Probable linoleate 9S-lipoxygenase 4 (Os03g0700700) in Oryza sativa

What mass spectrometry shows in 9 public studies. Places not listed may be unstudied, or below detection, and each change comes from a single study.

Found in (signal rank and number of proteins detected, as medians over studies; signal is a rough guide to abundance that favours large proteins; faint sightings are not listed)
leaf (Oryza sativa with Magnaporthe oryzae); no. 180 of 2300 (1 study)
leaf; no. 600 of 6800 (6 studies, 330 to 6000)
shoot (Oryza sativa with Rhizoctonia solani); no. 620 of 4300 (1 study)
seedling; no. 620 of 4200 (1 study)
shoot; no. 630 of 4300 (1 study)
seed; no. 2700 of 6000 (1 study)

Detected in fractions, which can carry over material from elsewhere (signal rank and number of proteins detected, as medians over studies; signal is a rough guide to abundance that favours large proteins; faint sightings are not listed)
shoot, extracellular vesicles (Oryza sativa with Rhizoctonia solani); no. 220 of 3300 (1 study)
shoot, extracellular vesicles; no. 390 of 3900 (1 study)
etiolated seedling, plasma membrane; no. 330 of 1500 (1 study)
leaf, plasma membrane; no. 500 of 2000 (1 study)

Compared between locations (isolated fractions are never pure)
Oryza sativa; seed vs leaf: 3.6x lower (n=3)